# Protein content of skeletal muscle from young ad libitum-fed mice (1 to 413 of 826)

Skeletal muscle from young mice fed freely was lysed and digested, and the unenriched peptide mixture was measured with TMT isobaric labelling. This input served as the protein-level reference for a phosphoproteomic study of aging and lifelong caloric restriction.

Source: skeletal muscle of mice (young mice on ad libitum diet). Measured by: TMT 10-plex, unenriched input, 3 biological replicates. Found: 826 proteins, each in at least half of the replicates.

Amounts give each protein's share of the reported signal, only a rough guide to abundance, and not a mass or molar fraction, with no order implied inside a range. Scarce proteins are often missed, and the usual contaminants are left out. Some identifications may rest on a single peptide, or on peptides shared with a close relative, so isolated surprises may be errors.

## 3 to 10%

- Aldoa
- Atp2a1
- Mybpc2
- Myh4
- Neb
- Pvalb

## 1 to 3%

- Actn3
- Ckm
- Eno3
- Ldha
- Myl1
- Myl11
- Myom1
- Myom2
- Pgk1
- Pkm
- Pygm
- Tnni2
- Tpm1

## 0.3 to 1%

- Aco2
- Actn2
- Ak1
- Ampd1
- Atp5f1a
- Atp5f1b
- Ca3
- Casq1
- Col1a1
- Col1a2
- Col6a3
- Des
- Eef1a2
- Gapdh
- Gpd1
- Gpi
- Hspa8
- Mdh2
- Myh1
- Myoz1
- Park7
- Pfkm
- Pgam2
- Pgm1
- Ryr1
- Slc25a4
- Srl
- Tnnc2
- Tpi1
- Tpm2
- Trdn
- Vdac1

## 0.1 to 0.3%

- Acta1
- Adss1
- Agl
- Akr1b1
- Anxa6
- Atp5c1
- Atp5pb
- Atp5pd
- Atp5po
- Bin1
- Cacna2d1
- Ckmt2
- Col6a1
- Cox5b
- Cox6b1
- Cs
- Cycs
- Dcn
- Dld
- Eef2
- Eno1
- Eno2
- Fabp3
- Fabp4
- Fh
- Flnc
- Got1
- Got2
- H4c1
- Hadha
- Hba-a1
- Hsp90ab1
- Idh3a
- Jph1
- Klhl41
- Lgals1
- Mb
- Mdh1
- Mybph
- Myh2
- Myh3
- Myot
- Ndufs1
- Ogdh
- Pdha1
- Pdlim7
- Prdx1
- Sdhb
- Slc25a3
- Smyd1
- Sod1
- Sucla2
- Suclg1
- Synpo2
- Tf
- Tmod4
- Tnnt3
- Ugp2
- Uqcrc1
- Uqcrc2
- Vapb
- Vcp
- Vdac3
- Ywhae

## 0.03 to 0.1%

- Acadl
- Acadm
- Acadvl
- Acat1
- Acsl1
- Actb
- Actc1
- Acyp2
- Ahcy
- Ahsg
- Aldh6a1
- Apoa1
- Asph
- Atp1a2
- Atp5f1d
- Atp5f1e
- Atp5me
- Atp5pf
- Cacna1s
- Cacnb1
- Calr
- Capzb
- Cav1
- Cavin1
- Cfl2
- Chchd3
- Cisd1
- Col24a1
- Col3a1
- Col6a2
- Cox4i1
- Cox5a
- Cox6c
- Crip1
- Cryab
- Cyc1
- Dlat
- Dlst
- Dmd
- Echs1
- Eef1g
- Eif5a
- Erc1
- Etfa
- Etfb
- Etfdh
- Fasn
- Fbn1
- Fhl1
- Gatd3
- Glul
- Gpd2
- Gstm1
- Gstp1
- Gys1
- H1-0
- H1-2
- H1-4
- H2bc18
- Hadh
- Hadhb
- Hhatl
- Hint1
- Hk2
- Hpx
- Hrc
- Hspa5
- Hspa9
- Hspb1
- Hspd1
- Hspg2
- Idh2
- Idh3b
- Idh3g
- Immt
- Jph2
- Klhl8
- Lamc1
- Lmna
- Lrriq3
- Lum
- Macrod1
- Mcm8
- Me1
- Mtco2
- Myl3
- Mylk2
- Myoz3
- Naca
- Ndrg2
- Ndufa10
- Ndufa2
- Ndufa4
- Ndufa7
- Ndufa9
- Ndufb9
- Ndufs2
- Ndufs3
- Ndufs8
- Ndufv1
- Ndufv2
- Nipsnap2
- Nme2
- Ogn
- Olfr875
- P4hb
- Pbxip1
- Pdhb
- Pdlim3
- Pdlim5
- Pebp1
- Pfn2
- Phkb
- Plin4
- Ppia
- Prdx6
- Prelp
- Ranbp17
- Rnh1
- Rtn2
- Sdha
- Serpinb6a
- Sh3bgr
- Slc25a11
- Slc25a12
- Snta1
- Sod2
- Srrm1
- Stac3
- Synm
- Tcap
- Tmem38a
- Tpt1
- Trim72
- Ttn
- Tufm
- Txn
- Uba1
- Ube2n
- Uqcr10
- Uqcrb
- Uqcrfs1
- Uqcrh
- Uqcrq
- Usp24
- Vapa
- Vcl
- Vdac2
- Vim
- Ywhag

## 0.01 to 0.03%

- Aamdc
- Acaa2
- Acads
- Adh5
- Adsl
- Ahnak
- Akr7a2
- Aldh2
- Anxa11
- Anxa2
- Anxa5
- Apoa2
- Apobec2
- Arhgdia
- Arl6ip5
- Aspn
- Atox1
- Atp1b2
- Atp5mg
- Bgn
- Brpf1
- Calm2
- Camk2a
- Cand2
- Capn1
- Capza2
- Ccdc146
- Ccdc87
- Cct7
- Cmbl
- Col12a1
- Coq9
- Cox7a2
- Cox7c
- Cpt1b
- Crat
- Ctsd
- Dbi
- Decr1
- Dhdh
- Dhrs7c
- Dnaja2
- Eci1
- Eef1a1
- Eef1d
- Ehd2
- Fbp2
- Fhl3
- Fkbp1a
- Fmod
- Glo1
- Glud1
- Gm3839
- Grhpr
- Gstm2
- Gyg
- Hmgb1
- Hspb6
- Hspe1
- Ighm
- Ivd
- Jsrp1
- Kng1
- Lama2
- Ldhb
- Mif
- Mpc1
- Mpc2
- Mt-Cyb
- Mtatp8
- Myh15
- Myh7
- Myo18b
- Ndufa5
- Ndufa6
- Ndufa8
- Ndufab1
- Ndufb10
- Ndufb4
- Ndufb5
- Ndufs6
- Nid1
- Nos1
- Nsfl1c
- Obscn
- Ola1
- Pacsin3
- Pcmt1
- Pcx
- Pdhx
- Pdia3
- Pdk4
- Pgp
- Phb2
- Phka1
- Phkg1
- Phpt1
- Pitpna
- Ppp1cb
- Prdx2
- Prdx3
- Prkaca
- Prkar2a
- Prps1l3
- Prr33
- Psma1
- Psmd1
- Qdpr
- Rab10
- Rac1
- Rdx
- Reep5
- Rgs13
- Rpl10a
- Rpl28
- Rpl30
- Rpl37
- Rpl4
- Rpl7
- Rpl7a
- Rplp2
- Rps10
- Rps15a
- Rps20
- Rps3
- Rps3a
- Rps4x
- Rrp7a
- Sar1b
- Serpina1a
- Smpx
- Snx2
- Speg
- Spr
- Stip1
- Synpo2l
- Sypl2
- Tecr
- Tmem109
- Tmod1
- Trim42
- Trim7
- Tuba4a
- Ube2d3
- Ube2l3
- Unc45b
- Ywhaz
- Zfp780b

The most abundant proteins are the contractile and calcium-handling machinery of fast-twitch fibres, including Myh4, Actn3, Mybpc2, parvalbumin and SERCA1, together with glycolytic enzymes such as aldolase A, beta-enolase and Pgam2. This points to a predominantly glycolytic type IIb muscle. Type I collagen comes from the connective tissue sheaths.